Trypanosoma cruzi TCDM_02172 (Replication factor C)

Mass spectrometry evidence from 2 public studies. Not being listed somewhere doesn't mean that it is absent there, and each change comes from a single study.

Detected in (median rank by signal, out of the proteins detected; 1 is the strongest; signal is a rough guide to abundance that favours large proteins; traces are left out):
- cultured cells	no. 1900 of 3700 (1 study)

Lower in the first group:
- metacyclic trypomastigotes vs epimastigotes [Trypanosoma cruzi Sylvio X10 metacyclic trypomastigotes purified from culture vs Trypanosoma cruzi Sylvio X10 epimastigotes from axenic culture]: 3.9x (n=4)
- amastigotes vs epimastigotes [Trypanosoma cruzi Sylvio X10 amastigotes purified from infected H9-C2 cardiomyocyte cultures vs Trypanosoma cruzi Sylvio X10 epimastigotes from axenic culture]: 2x (n=4)
- cell-derived trypomastigotes vs epimastigotes [Trypanosoma cruzi Sylvio X10 cell culture-derived trypomastigotes from infected H9-C2 cardiomyocyte cultures vs Trypanosoma cruzi Sylvio X10 epimastigotes from axenic culture]: 2.4x (n=4)